# MAE1, NAD-dependent malic enzyme, mitochondrial in Saccharomyces cerevisiae

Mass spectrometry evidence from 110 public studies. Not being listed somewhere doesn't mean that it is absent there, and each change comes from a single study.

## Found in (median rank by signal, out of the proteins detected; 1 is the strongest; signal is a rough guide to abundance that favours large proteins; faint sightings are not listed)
- cultured cells  rank 540 of 2800 (91 studies, middle half 400 to 770)
- colonies  rank 820 of 2500 (1 study)
- meiotic cells  rank 990 of 2600 (1 study)

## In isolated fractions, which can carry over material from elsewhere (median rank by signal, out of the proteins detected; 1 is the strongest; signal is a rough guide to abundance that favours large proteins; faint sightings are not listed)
- cultured cells, ribosomes  rank 99 of 1900 (1 study)
- cultured cells, mitochondria  rank 120 of 2600 (7 studies, 75 to 330)
- cultured cells, nucleus  rank 140 of 3400 (2 studies, 78 to 210)
- cultured cells, 3,000 g pellet  rank 180 of 3900 (1 study)
- cultured cells, 1,000 g pellet  rank 220 of 3900 (1 study)
- cultured cells, vacuolar membrane  rank 220 of 2600 (1 study)
- cultured cells, vacuoles  rank 270 of 2100 (1 study)
- cultured cells, 6,000 g pellet  rank 450 of 4000 (1 study)
- cultured cells, soluble fraction  rank 410 of 2700 (3 studies, 300 to 430)
- cultured cells, insoluble fraction  rank 550 of 3000 (2 studies, 490 to 620)
- cultured cells, chromatin  rank 700 of 4600 (1 study)

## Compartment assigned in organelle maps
- mitochondrion  yeast cells

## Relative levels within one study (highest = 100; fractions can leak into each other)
- fractions of cultured cells: whole 100, crude membranes 53, carbonate-washed membranes 19, ER membranes, Rtn1 immunoisolation 17
- fractions of cultured cells: 3,000 g pellet 100, 1,000 g pellet 70, 6,000 g pellet 25, 12,000 g pellet 1

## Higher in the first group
- 42 °C for 30 min vs 25 °C, control strain, in Saccharomyces cerevisiae anchor-away strain cells: 1.9× (n=3)
- 42 °C for 30 min vs 25 °C, Hsf1-depleted Msn2/4-deleted cells, in Saccharomyces cerevisiae anchor-away strain cells: 2.4× (n=3)
- 30 min recovery vs YPE growth, wild type, in Saccharomyces cerevisiae cells: 1.7× (n=3)
- 2 h recovery vs YPE growth, wild type, in Saccharomyces cerevisiae cells: 2× (n=3)
- pho81 deletion vs wild type, both under phosphate starvation, in Saccharomyces cerevisiae W303-derived yeast cells: 1.9× (n=3)
- atg13 pho81 double deletion vs wild type, both under phosphate starvation, in Saccharomyces cerevisiae W303-derived yeast cells: 1.9× (n=3)
- gid4 deletion vs wild type, both on glucose, in Saccharomyces cerevisiae cells: 2× (n=4)
- gid9 deletion vs wild type, both on glucose, in Saccharomyces cerevisiae cells: 2× (n=4)
- oleate vs glucose as carbon source, in whole cells of Saccharomyces cerevisiae strain BY4741: 2× (n=4)

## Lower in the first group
- tunicamycin (4 h) vs untreated, in wild-type Saccharomyces cerevisiae cells grown in SCD medium: 3× (n=4)
- tunicamycin (4 h) vs untreated, in rpn4 deletion cells, in wild-type Saccharomyces cerevisiae cells grown in SCD medium: 1.8× (n=4)
- 42 °C for 30 min vs 25 °C, in soluble fraction of Saccharomyces cerevisiae cultures: 1.8× (n=6)
- 46 °C for 10 min vs 25 °C, in soluble fraction of Saccharomyces cerevisiae cultures: 4.7× (n=3)
- 46 °C for 30 min vs 25 °C, in soluble fraction of Saccharomyces cerevisiae cultures: 29× (n=3)
- nitrogen limitation (C/N 30) vs carbon limitation, in Saccharomyces cerevisiae chemostat cultures at dilution rate 0.2 per hour: 1.4× (n=2)
- nitrogen limitation (C/N 50) vs carbon limitation, in Saccharomyces cerevisiae chemostat cultures at dilution rate 0.2 per hour: 1.5× (n=2)
- ups1Δ vs wild type, in Saccharomyces cerevisiae cells grown in synthetic complete glucose medium: 1.8× (n=4)
- 37 °C for 60 min vs 25 °C, Hsf1-depleted Msn2/4-deleted cells, in Saccharomyces cerevisiae cells: 2.5× (n=3)
- Hsf1 depletion with Msn2/Msn4 deletion vs wild type, at 37 °C for 60 min, in Saccharomyces cerevisiae cells: 2.3× (n=2)
- Hsf1 depletion with Msn2/Msn4 deletion vs wild type, at 42 °C for 60 min, in Saccharomyces cerevisiae cells: 3.3× (n=3)
- 10 h vs 0 h in sporulation medium, in diploid SK1 budding yeast cells: 1.7× (n=3)
- heat stress (39 C) vs unstressed, supernatant fraction, in high-speed sedimentation fractions of cross-linked lysate of Saccharomyces cerevisiae cells expressing Myc-tagged Tpk3: 2.4× (n=3)
- atg13 deletion vs wild type, both under nitrogen starvation, in Saccharomyces cerevisiae W303-derived yeast cells: 1.6× (n=3)
- atg13 pho81 double deletion vs wild type, both under nitrogen starvation, in Saccharomyces cerevisiae W303-derived yeast cells: 1.5× (n=3)
- 8 mM DTT (2 h) vs untreated, in whole-cell homogenate of Saccharomyces cerevisiae (strain SSY122) cells grown in SCD medium: 1.8× (n=3)
- 2 ug/ml tunicamycin (3 h) vs untreated, in whole-cell homogenate of Saccharomyces cerevisiae (strain SSY122) cells grown in SCD medium: 1.9× (n=3)
- 37 °C vs 23 °C in wild type, in mitochondria isolated from Saccharomyces cerevisiae YPH499 cells: 1.5× (n=4)

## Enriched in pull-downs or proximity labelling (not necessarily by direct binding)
- Mcm4-GFP pull-down vs untagged control, both with MMS, in GFP-trap pull-downs from Saccharomyces cerevisiae W303 cells: 2.9× (n=3)
- intermembrane space APEX vs no APEX, wild type, in streptavidin pull-downs of biotinylated proteins from isolated mitochondria of Saccharomyces cerevisiae: 2.6× (n=4)

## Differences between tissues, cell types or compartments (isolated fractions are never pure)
- pellet vs supernatant fraction, unstressed, in high-speed sedimentation fractions of cross-linked lysate of Saccharomyces cerevisiae cells expressing Myc-tagged Tpk3: 6.1× lower (n=3)
- Elo3-isolated ER membranes vs whole cell lysate, in Saccharomyces cerevisiae cells expressing Elo3 bait grown in SCD complete medium: 3.4× lower (n=3)
- Rtn1-isolated ER membranes vs whole cell lysate, in Saccharomyces cerevisiae cells expressing Rtn1 bait grown in SCD complete medium: 3.2× lower (n=3)